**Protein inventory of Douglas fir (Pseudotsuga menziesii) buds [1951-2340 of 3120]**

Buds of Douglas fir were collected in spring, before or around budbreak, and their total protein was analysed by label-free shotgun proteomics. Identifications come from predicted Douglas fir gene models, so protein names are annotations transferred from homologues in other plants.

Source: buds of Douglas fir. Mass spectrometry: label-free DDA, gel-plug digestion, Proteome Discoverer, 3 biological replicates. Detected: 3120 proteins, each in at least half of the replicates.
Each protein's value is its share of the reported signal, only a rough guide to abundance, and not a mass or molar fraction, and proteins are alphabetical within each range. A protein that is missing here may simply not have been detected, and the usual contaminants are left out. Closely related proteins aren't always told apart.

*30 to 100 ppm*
Id,Description
CAS1_BOVIN,
PSME_00000179-RA,ADP-ribosylation factor GTPase-activating protein AGD7
PSME_00000181-RA,26S proteasome AAA-ATPase subunit family protein
PSME_00000477-RA,chaperone protein ClpB1
PSME_00000508-RA,"elongation factor G-2, mitochondrial"
PSME_00000791-RA,putative oxidoreductase C1F5.03c
PSME_00000833-RA,villin-4
PSME_00000880-RA,Succinate dehydrogenase 5
PSME_00000943-RA,probable eukaryotic translation initiation factor 5-1
PSME_00000982-RA,UPF0587 protein C1orf123
PSME_00001215-RA,casein kinase II subunit alpha-like isoform X2
PSME_00001217-RA,putative formamidase C869.04 isoform X4
PSME_00001232-RA,GTP-binding nuclear protein Ran-A1-like
PSME_00001293-RA,protein FLX-like 2
PSME_00001498-RA,"glucan endo-1,3-beta-glucosidase 7"
PSME_00001596-RA,"PERQ amino acid-rich with GYF domain-containing protein 2, putative isoform 1"
PSME_00001826-RA,GMP synthase
PSME_00001882-RA,"chloroplast stem-loop binding protein of 41 kDa b, chloroplastic isoform X2"
PSME_00001895-RA,protein notum homolog isoform X1
PSME_00001914-RA,thiol protease aleurain-like
PSME_00001918-RA,serine/threonine-protein phosphatase 2A 65 kDa regulatory subunit A beta isoform
PSME_00002021-RA,serine carboxypeptidase-like 45
PSME_00002092-RA,heat shock protein 83-like
PSME_00002109-RA,ribose-phosphate pyrophosphokinase 4 isoform X1
PSME_00002570-RA,transcription factor BTF3 homolog 4
PSME_00002806-RA,protein MSP1-like
PSME_00002845-RA,protein SRG1
PSME_00003032-RA,"acyl-coenzyme A oxidase 3, peroxisomal-like isoform X1"
PSME_00003381-RA,senescence/dehydration-associated protein
PSME_00003705-RA,flowering time control protein FCA isoform X2
PSME_00003878-RA,sucrose synthase 3-like
PSME_00003891-RA,zinc finger CCCH domain-containing protein 8-like isoform X1
PSME_00003908-RA,"1,2-dihydroxy-3-keto-5-methylthiopentene dioxygenase 2"
PSME_00004026-RA,alanine:glyoxylate aminotransferase 2 family protein
PSME_00004064-RA,"UDP-D-xylose:L-fucose alpha-1,3-D-xylosyltransferase 2-like"
PSME_00004104-RA,GTP-binding protein YPTM2
PSME_00004225-RA,probable pre-mRNA-splicing factor ATP-dependent RNA helicase
PSME_00004438-RA,aminopeptidase M1
PSME_00004714-RA,glutamate decarboxylase 1-like
PSME_00004716-RA,valine--tRNA ligase
PSME_00005124-RA,hexokinase-2-like
PSME_00005507-RA,peroxidase 12-like
PSME_00005525-RA,transcription factor Pur-alpha 1-like isoform X1
PSME_00005541-RA,14-3-3-like protein D
PSME_00005643-RA,probable phospholipid hydroperoxide glutathione peroxidase
PSME_00005757-RA,3-ketoacyl-CoA reductase 1 isoform 1
PSME_00005803-RA,"chlorophyll a-b binding protein CP29.1, chloroplastic-like"
PSME_00005934-RA,"cysteine--tRNA ligase, cytoplasmic isoform X2"
PSME_00006131-RA,V(D)J recombination-activating protein 2 isoform 3
PSME_00006219-RA,4-coumarate--CoA ligase-like 7
PSME_00006322-RA,"imidazole glycerol phosphate synthase hisHF, chloroplastic isoform X1"
PSME_00006448-RA,suppressor of mec-8 and unc-52 protein homolog 1-like
PSME_00006470-RA,methylthioribose-1-phosphate isomerase
PSME_00006546-RA,dnaJ homolog subfamily C member 16-like isoform X2
PSME_00006609-RA,heterogeneous nuclear ribonucleoprotein 1
PSME_00006943-RA,caffeoyl-CoA O-methyltransferase 1
PSME_00006951-RA,translational activator GCN1
PSME_00007228-RA,pumilio homolog 2-like
PSME_00007299-RA,vacuolar protein sorting-associated protein 2 homolog 1
PSME_00007380-RA,"probable adenylate kinase 1, chloroplastic"
PSME_00007502-RA,mannose-1-phosphate guanyltransferase alpha isoform X1
PSME_00007734-RA,65-kDa microtubule-associated protein 6
PSME_00007835-RA,thioredoxin H-type-like
PSME_00008229-RA,chaperone protein dnaJ 15-like isoform X2
PSME_00008309-RA,"fk506 binding protein, putative"
PSME_00008316-RA,probable pectinesterase/pectinesterase inhibitor 51
PSME_00008320-RA,probable pectinesterase/pectinesterase inhibitor 51
PSME_00008845-RA,elongation factor 1-gamma 2-like
PSME_00008876-RA,"(R,S)-reticuline 7-O-methyltransferase"
PSME_00008919-RA,uninformative
PSME_00009133-RA,ATP-dependent DNA helicase 2 subunit KU80
PSME_00009173-RA,"protein TIC110, chloroplastic-like"
PSME_00009281-RA,"protein translocase subunit SecA, chloroplastic"
PSME_00009546-RA,"probable 1-deoxy-D-xylulose-5-phosphate synthase 2, chloroplastic"
PSME_00009567-RA,dynamin-related protein 3A
PSME_00009817-RA,replication factor C subunit 2
PSME_00009929-RA,protein pleiotropic regulatory locus 1
PSME_00010082-RA,tropinone reductase homolog At1g07440-like isoform X2
PSME_00010161-RA,kinesin-1
PSME_00010418-RA,"Carbonic anhydrase 2, CA2 isoform 1"
PSME_00010872-RA,protease Do-like 9
PSME_00011022-RA,NHP2-like protein 1 isoform X2
PSME_00011146-RA,alpha-L-fucosidase 2
PSME_00011219-RA,Interactor of constitutive active ROPs 2
PSME_00011256-RA,"Chaperone binding,ATPase activators"
PSME_00011419-RA,14-3-3-like protein GF14 iota
PSME_00012184-RA,kinesin-13A
PSME_00012425-RA,ubiquitin fusion degradation protein 1 homolog isoform X2
PSME_00012704-RA,transmembrane emp24 domain-containing protein p24delta9
PSME_00012742-RA,probable methyltransferase PMT5 isoform X1
PSME_00012836-RA,intracellular hyaluronan-binding protein 4 isoform X1
PSME_00013004-RA,
PSME_00013250-RA,heterogeneous nuclear ribonucleoprotein Q isoform X2
PSME_00013306-RA,"translation initiation factor IF-2, chloroplastic isoform X1"
PSME_00013514-RA,zeatin O-glucosyltransferase-like
PSME_00014058-RA,probable beta-D-xylosidase 6
PSME_00014087-RA,photosystem II 47 kDa protein (chloroplast)
PSME_00014255-RA,GDSL esterase/lipase At4g01130 isoform X1
PSME_00014467-RA,protein CYPRO4
PSME_00014507-RA,"ATP-dependent zinc metalloprotease FTSH 2, chloroplastic"
PSME_00014711-RA,"cytochrome b-c1 complex subunit 7-2-like, partial"
PSME_00014881-RA,plasma membrane-associated cation-binding protein 1
PSME_00014992-RA,"NAD(P)-binding Rossmann-fold superfamily protein isoform 2, partial"
PSME_00015034-RA,UDP-sugar pyrophosphorylase
PSME_00015525-RA,probable tRNA (guanine(26)-N(2))-dimethyltransferase 2
PSME_00015567-RA,acid phosphatase survival protein SurE
PSME_00015939-RA,"ATP-dependent zinc metalloprotease FTSH 10, mitochondrial-like"
PSME_00016192-RA,"DNA-damage-repair/toleration protein DRT111, chloroplastic"
PSME_00016664-RA,WD repeat-containing protein 48
PSME_00016967-RA,NADH dehydrogenase
PSME_00017058-RA,Uncharacterized protein isoform 2
PSME_00017250-RA,ribonucleoside-diphosphate reductase large subunit
PSME_00017488-RA,beta-galactosidase-like
PSME_00017506-RA,branchpoint-bridging protein-like
PSME_00017755-RA,"DAG protein, chloroplastic"
PSME_00018022-RA,"protein TIC 22, chloroplastic"
PSME_00018130-RA,zinc finger protein 622 isoform X1
PSME_00018188-RA,"pyruvate dehydrogenase (acetyl-transferring) kinase, mitochondrial"
PSME_00019076-RA,Uncharacterized protein TCM_025858
PSME_00019161-RA,aspartic proteinase Asp1
PSME_00019261-RA,protein RST1
PSME_00019347-RA,"nucleolar phosphoprotein, putative"
PSME_00019428-RA,probable nucleolar protein 5-2
PSME_00019531-RA,LOW QUALITY PROTEIN: probable alkaline/neutral invertase D
PSME_00019619-RA,40S ribosomal protein S24-1
PSME_00020382-RA,"outer envelope pore protein 16, chloroplastic"
PSME_00020696-RA,methionyl-tRNA synthetase
PSME_00020747-RA,somatic embryogenesis receptor kinase 1
PSME_00020842-RA,"probable phosphoribosylformylglycinamidine synthase, chloroplastic/mitochondrial"
PSME_00020924-RA,probable cytosolic iron-sulfur protein assembly protein CIAO1 homolog isoform X2
PSME_00021084-RA,cysteine proteinase RD21a-like
PSME_00021312-RA,serine carboxypeptidase 1
PSME_00021338-RA,uninformative
PSME_00022622-RA,probable xyloglucan endotransglucosylase/hydrolase
PSME_00022814-RA,"indole-3-glycerol phosphate synthase, chloroplastic"
PSME_00022884-RA,Binding isoform 1
PSME_00022970-RA,superkiller viralicidic activity 2-like 2
PSME_00023010-RA,nuclear pore membrane glycoprotein 210
PSME_00023615-RA,gamma tubulin
PSME_00023621-RA,microtubule-associated protein TORTIFOLIA1-like
PSME_00023645-RA,SUMO-activating enzyme subunit 2
PSME_00024161-RA,adenosine kinase 2
PSME_00024820-RA,pre-mRNA-splicing factor 38B
PSME_00025034-RA,phosphoribosylamine--glycine ligase
PSME_00025314-RA,"3-ketoacyl-CoA thiolase 2, peroxisomal"
PSME_00025376-RA,dipeptidyl-peptidase 5-like
PSME_00025493-RA,TBC1 domain family member 13-like
PSME_00025508-RA,40S ribosomal protein S10
PSME_00025512-RA,cell division control protein 48 homolog D
PSME_00025526-RA,alcohol dehydrogenase-like 4
PSME_00025607-RA,"calcium-transporting ATPase 4, endoplasmic reticulum-type"
PSME_00025936-RA,"glucose-6-phosphate/phosphate translocator 2, chloroplastic-like"
PSME_00026199-RA,"aldehyde dehydrogenase family 2 member B7, mitochondrial-like"
PSME_00026375-RA,"protein disulfide oxidoreductase, putative"
PSME_00026521-RA,E3 ubiquitin-protein ligase RING1-like
PSME_00026624-RA,Stearoy-ACP desaturase
PSME_00026859-RA,germin-like protein 5
PSME_00026992-RA,TPR repeat protein
PSME_00027085-RA,double-stranded RNA-binding protein 1-like
PSME_00027325-RA,alanine--tRNA ligase-like
PSME_00027753-RA,"dihydroorotase, mitochondrial-like isoform X1"
PSME_00027808-RA,"3-dehydroquinate synthase, chloroplastic-like"
PSME_00028035-RA,actin cytoskeleton-regulatory complex protein PAN1
PSME_00028350-RA,protein TIC 100
PSME_00028352-RA,seed biotin-containing protein SBP65
PSME_00028525-RA,"bifunctional protein FolD 4, chloroplastic isoform X1"
PSME_00028954-RA,universal stress protein A-like protein-like
PSME_00028997-RA,double-stranded RNA-binding protein 1
PSME_00029274-RA,70 kDa peptidyl-prolyl isomerase-like isoform X1
PSME_00029411-RA,subtilisin-like protease SBT3.5
PSME_00029838-RA,DEAD-box ATP-dependent RNA helicase 8
PSME_00030152-RA,beta-glucosidase 12-like
PSME_00030267-RA,ribose-phosphate pyrophosphokinase 1
PSME_00030854-RA,"(-)-camphene/tricyclene synthase, chloroplastic-like isoform X2"
PSME_00030975-RA,NEDD8-activating enzyme E1 regulatory subunit-like
PSME_00031495-RA,isoflavone reductase-like protein
PSME_00031660-RA,subtilisin-like protease SBT3.5
PSME_00031767-RA,"Zinc finger and BTB domain-containing protein 11 isoform 2, partial"
PSME_00032043-RA,Mitochondrial ATP synthase subunit G protein
PSME_00032134-RA,probable prolyl 4-hydroxylase 6
PSME_00032204-RA,"serine hydroxymethyltransferase 3, chloroplastic-like"
PSME_00032483-RA,"phosphoglycolate phosphatase 1B, chloroplastic-like"
PSME_00032633-RA,titin-like isoform X1
PSME_00032742-RA,DNA binding protein
PSME_00032843-RA,hexokinase-1-like
PSME_00032882-RA,bifunctional riboflavin kinase/FMN phosphatase
PSME_00032976-RA,"putative quinone-oxidoreductase homolog, chloroplastic"
PSME_00033129-RA,phosphoinositide phospholipase C 2
PSME_00033303-RA,Uncharacterized protein isoform 2
PSME_00033802-RA,clavaminate synthase-like protein At3g21360
PSME_00033888-RA,TIM-barrel signal transduction protein isoform 2
PSME_00033974-RA,probable UDP-arabinose 4-epimerase 2 isoform X1
PSME_00034007-RA,tetraspanin-3
PSME_00034134-RA,replication factor C subunit 2 isoform X2
PSME_00034311-RA,"glucan endo-1,3-beta-glucosidase 11-like isoform X1"
PSME_00034707-RA,"isovaleryl-CoA dehydrogenase, mitochondrial"
PSME_00034789-RA,
PSME_00035192-RA,GPN-loop GTPase 1 homolog isoform X2
PSME_00035372-RA,ATP sulfurylase 2
PSME_00035373-RA,Olee1-like protein
PSME_00035623-RA,vacuolar protein sorting-associated protein 27 isoform X1
PSME_00035674-RA,"protein HHL1, chloroplastic-like isoform X2"
PSME_00035705-RA,"arginine biosynthesis bifunctional protein ArgJ, chloroplastic"
PSME_00035988-RA,nucleolin
PSME_00036140-RA,"pheophorbide a oxygenase, chloroplastic"
PSME_00036143-RA,eukaryotic translation initiation factor 2 subunit 3-like
PSME_00036384-RA,DNA-directed RNA polymerases II and V subunit 8A-like
PSME_00036723-RA,peroxidase 57-like
PSME_00036777-RA,tryptophan synthase beta chain 1-like
PSME_00037039-RA,"zinc finger protein, putative"
PSME_00037176-RA,peroxidase 12-like
PSME_00037418-RA,mavicyanin
PSME_00037614-RA,BAHD acyltransferase DCR
PSME_00039022-RA,1-aminocyclopropane-1-carboxylate oxidase 3
PSME_00039652-RA,LOW QUALITY PROTEIN: transcription initiation factor IIF subunit alpha-like
PSME_00039717-RA,conserved oligomeric Golgi complex subunit 5
PSME_00040027-RA,patatin-like protein 2
PSME_00040089-RA,neutral alpha-glucosidase C-like
PSME_00041607-RA,Uncharacterized protein TCM_039969
PSME_00041933-RA,"probable bifunctional riboflavin biosynthesis protein RIBA 1, chloroplastic"
PSME_00042207-RA,uncharacterized acetyltransferase At3g50280
PSME_00042215-RA,40S ribosomal protein S6-like isoform X2
PSME_00042476-RA,fibrous sheath CABYR-binding protein-like isoform X2
PSME_00042741-RA,RAB GTPase B1C isoform 1
PSME_00042852-RA,thymidylate kinase isoform X2
PSME_00043417-RA,"probable 6-phosphogluconolactonase 4, chloroplastic-like"
PSME_00043687-RA,eukaryotic initiation factor 4A-8
PSME_00043770-RA,ADP-ribosylation factor-like protein 8B
PSME_00043924-RA,NAP1-related protein 2-like isoform X2
PSME_00043997-RA,"ADP,ATP carrier protein 2, chloroplastic"
PSME_00044099-RA,RNA-binding protein PNO1
PSME_00044853-RA,1-aminocyclopropane-1-carboxylate oxidase 5
PSME_00044995-RA,activator of 90 kDa heat shock protein ATPase homolog
PSME_00045047-RA,protein YLS2-like
PSME_00045315-RA,protein CYPRO4
PSME_00045694-RA,caffeoylshikimate esterase
PSME_00046429-RA,zeamatin-like
PSME_00046546-RA,"geranylgeranyl diphosphate reductase, chloroplastic"
PSME_00046562-RA,5-oxoprolinase
PSME_00046790-RA,serine decarboxylase-like
PSME_00047374-RA,Putative arsenical pump-driving ATPase
PSME_00047615-RA,phosphopantothenate--cysteine ligase 2
PSME_00047690-RA,ubiquitin-conjugating enzyme E2 variant 1C isoform X2
PSME_00047699-RA,probable sarcosine oxidase
PSME_00047891-RA,isopentenyl diphosphate isomerase
PSME_00048225-RA,non-specific lipid-transfer protein-like
PSME_00048684-RA,"Phosphatase yidA, putative"
PSME_00048762-RA,"beta-amylase 1, chloroplastic"
PSME_00049782-RA,protein STABILIZED1
PSME_00049807-RA,"photosystem I reaction center subunit N, chloroplastic-like"
PSME_00049875-RA,"glucan endo-1,3-beta-glucosidase 13 isoform X1"
PSME_00050096-RA,probable xyloglucan endotransglucosylase/hydrolase protein B
PSME_00050468-RA,germin-like protein 12-2
PSME_00052158-RA,glutathione S-transferase U17-like
PSME_00052358-RA,germin-like protein subfamily 1 member 1
PSME_00052581-RA,TOM1-like protein 2
PSME_00052809-RA,germin-like protein 8-14
PSME_00054975-RA,"arogenate dehydratase 3, chloroplastic"
PSME_00055141-RA,"heat shock 22 kDa protein, mitochondrial isoform X1"
PSME_00055258-RA,"kinesin light chain, putative"
PSME_00055291-RA,UDP-glycosyltransferase 74E1
PSME_00055856-RA,thioredoxin reductase 1
PSME_00055903-RA,serine/threonine-protein phosphatase 6 regulatory ankyrin repeat subunit B-like
PSME_00055930-RA,"cell division protein FtsZ homolog 2-1, chloroplastic-like isoform X3"
PSME_00055970-RA,"beta-amylase 1, chloroplastic"
PSME_00056090-RA,uncharacterized TPR repeat-containing protein At1g05150-like isoform X1
PSME_00056370-RA,esterase/lipase/thioesterase family protein
PSME_00056511-RA,aspartic proteinase nepenthesin-1-like

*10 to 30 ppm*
Gene or accession,Protein name
PSME_00000034-RA,Plasma membrane
PSME_00000157-RA,UDP-glucuronate 4-epimerase 3
PSME_00000579-RA,clustered mitochondria protein isoform X1
PSME_00000580-RA,clustered mitochondria protein-like isoform X2
PSME_00001073-RA,alcohol dehydrogenase 1
PSME_00001635-RA,"nucleolar GTP-binding protein, putative"
PSME_00001931-RA,alanine aminotransferase 2
PSME_00002297-RA,enolase 1-like
PSME_00002306-RA,protein GDAP2 homolog
PSME_00002377-RA,
PSME_00002424-RA,
PSME_00002578-RA,protein transport protein Sec24-like At3g07100
PSME_00002594-RA,"3-methyl-2-oxobutanoate hydroxymethyltransferase 1, mitochondrial-like"
PSME_00002662-RA,60S ribosomal export protein NMD3
PSME_00003541-RA,lipase-like PAD4
PSME_00003703-RA,lipoxygenase
PSME_00003741-RA,mitochondrial outer membrane import complex protein METAXIN
PSME_00003890-RA,PUTATIVE TYPE 1 MEMBRANE family protein
PSME_00003915-RA,ENOYL-ACP REDUCTASE 1 family protein
PSME_00004228-RA,"ferredoxin-dependent glutamate synthase, chloroplastic isoform X1"
PSME_00004672-RA,brefeldin A-inhibited guanine nucleotide-exchange protein 5 isoform X2
PSME_00004841-RA,protein PEROXIN-4 isoform X1
PSME_00005305-RA,"succinate dehydrogenase subunit 6, mitochondrial"
PSME_00006851-RA,probable linoleate 9S-lipoxygenase 5 isoform X1
PSME_00006933-RA,polyadenylate-binding protein RBP47 isoform X2
PSME_00006965-RA,Actin-like ATPase superfamily protein isoform 1
PSME_00007049-RA,"ADP,ATP carrier protein 1, mitochondrial-like"
PSME_00007346-RA,DNA-directed RNA polymerase II subunit RPB2
PSME_00007711-RA,regulator of nonsense transcripts 1 homolog
PSME_00008044-RA,ubiquitin carboxyl-terminal hydrolase 12 isoform X2
PSME_00008057-RA,"zeta-carotene desaturase, chloroplastic/chromoplastic"
PSME_00008384-RA,eukaryotic translation initiation factor 3 subunit M
PSME_00008578-RA,aldose reductase
PSME_00009195-RA,farnesylcysteine lyase
PSME_00009637-RA,glutathione S-transferase F10-like
PSME_00010391-RA,Long-chain acyl-CoA synthetase 6
PSME_00010583-RA,zinc-binding alcohol dehydrogenase domain-containing protein 2
PSME_00011074-RA,pleckstrin homology domain-containing family A member 8-like
PSME_00011378-RA,subtilisin-like protease isoform X1
PSME_00011537-RA,"thylakoid lumenal 17.4 kDa protein, chloroplastic"
PSME_00012870-RA,Coatomer subunit beta-1
PSME_00012876-RA,hsp70 nucleotide exchange factor FES1 isoform X1
PSME_00013324-RA,lipase-like PAD4
PSME_00013966-RA,"Aspartic proteinase Asp1 precursor, putative"
PSME_00014408-RA,serine/threonine-protein phosphatase BSL1 homolog isoform X2
PSME_00014522-RA,glutathione S-transferase U17-like isoform X2
PSME_00015518-RA,heat shock 22K family protein
PSME_00017472-RA,large proline-rich protein BAG6-like
PSME_00018254-RA,"oleoyl-acyl carrier protein thioesterase, chloroplastic"
PSME_00018255-RA,"oleoyl-acyl carrier protein thioesterase 2, chloroplastic"
PSME_00019120-RA,BSD domain containing protein
PSME_00019311-RA,nicotinate phosphoribosyltransferase isoform X2
PSME_00019924-RA,DAO-domain-containing protein
PSME_00019978-RA,glutathione S-transferase U17-like
PSME_00020353-RA,"30S ribosomal protein S9, chloroplastic-like"
PSME_00020689-RA,lysosomal beta glucosidase
PSME_00021323-RA,probable fructokinase-1
PSME_00021832-RA,casein kinase I isoform delta-like isoform X1
PSME_00022248-RA,"carotenoid 9,10(9',10')-cleavage dioxygenase"
PSME_00022417-RA,protein FLX-like 1
PSME_00022438-RA,glycerophosphodiester phosphodiesterase GDPD6-like
PSME_00023262-RA,V-type proton ATPase subunit E
PSME_00023444-RA,peptidase family protein
PSME_00023654-RA,alpha-galactosidase
PSME_00024192-RA,nucleolin 1
PSME_00024193-RA,coatomer subunit alpha-1
PSME_00024378-RA,proteasome subunit alpha type-6
PSME_00027493-RA,stem-specific protein TSJT1-like
PSME_00027633-RA,Cell division cycle protein 48
PSME_00028556-RA,putative formamidase C869.04 isoform X3
PSME_00029245-RA,"zeaxanthin epoxidase, chloroplastic-like isoform X1"
PSME_00029479-RA,nephrocystin-3
PSME_00029989-RA,pectinesterase 31
PSME_00030196-RA,methyl-CpG-binding domain-containing protein 5 isoform X3
PSME_00031251-RA,hypersensitive-induced response protein 1
PSME_00031819-RA,glutathione S-transferase omega-like 2
PSME_00033902-RA,short-chain dehydrogenase reductase 2a
PSME_00034384-RA,Isocitrate/isopropylmalate dehydrogenase family protein isoform 1
PSME_00034609-RA,Uncharacterized protein TCM_038232
PSME_00034692-RA,DEAD-box ATP-dependent RNA helicase 37-like
PSME_00035104-RA,"ferritin-3, chloroplastic"
PSME_00035160-RA,4-coumarate--CoA ligase-like 7
PSME_00035587-RA,LOW QUALITY PROTEIN: nudix hydrolase 3
PSME_00036156-RA,allene oxide synthase
PSME_00036627-RA,"transcription elongation factor s-II, putative"
PSME_00036992-RA,not_annotated
PSME_00037375-RA,"glucan endo-1,3-beta-glucosidase-like"
PSME_00038303-RA,cationic peroxidase 1-like
PSME_00038464-RA,ER membrane protein complex subunit 8/9 homolog
PSME_00040139-RA,SEC12-like protein 1
PSME_00040596-RA,protein LIGHT-DEPENDENT SHORT HYPOCOTYLS 4
PSME_00040732-RA,probable phospholipid hydroperoxide glutathione peroxidase
PSME_00041964-RA,"probable tocopherol O-methyltransferase, chloroplastic"
PSME_00042139-RA,Uncharacterized protein isoform 1
PSME_00042198-RA,protein BOBBER 1
PSME_00042490-RA,Mechanosensitive ion channel protein isoform 3
PSME_00042626-RA,"probable ribose-5-phosphate isomerase 3, chloroplastic"
PSME_00043118-RA,not_annotated
PSME_00043538-RA,Vacuolar protein sorting-associated protein 62
PSME_00044511-RA,UBP1-associated protein 2C
PSME_00044522-RA,GDSL esterase/lipase At5g62930 isoform X2
PSME_00044587-RA,tetratricopeptide repeat protein 1
PSME_00044729-RA,"persulfide dioxygenase ETHE1 homolog, mitochondrial isoform X3"
PSME_00045480-RA,mannose-1-phosphate guanylyltransferase 1-like isoform X1
PSME_00046256-RA,primary amine oxidase-like
PSME_00046409-RA,"thioredoxin-like 2, chloroplastic"
PSME_00048425-RA,"peptidyl-prolyl cis-trans isomerase CYP28, chloroplastic isoform X1"
PSME_00048726-RA,ABC transporter F family member 5
PSME_00049106-RA,60S ribosomal protein L3
PSME_00049459-RA,probable transcription factor PosF21
PSME_00049513-RA,growth-regulating factor
PSME_00049674-RA,alkaline/neutral invertase CINV2-like
PSME_00050230-RA,Uncharacterized oxidoreductase
PSME_00050387-RA,60S acidic ribosomal protein P2A-like
PSME_00051096-RA,
PSME_00052240-RA,zeatin O-glucosyltransferase-like
PSME_00053522-RA,60S ribosomal protein L35-like
PSME_00054019-RA,probable cinnamyl alcohol dehydrogenase 1
PSME_00055631-RA,putative germin-like protein 2-1
PSME_00055932-RA,poly(rC)-binding protein 1-like
PSME_00056337-RA,splicing factor 3B subunit 1
PSME_00057094-RA,ribosomal L1 domain-containing protein 1 isoform X2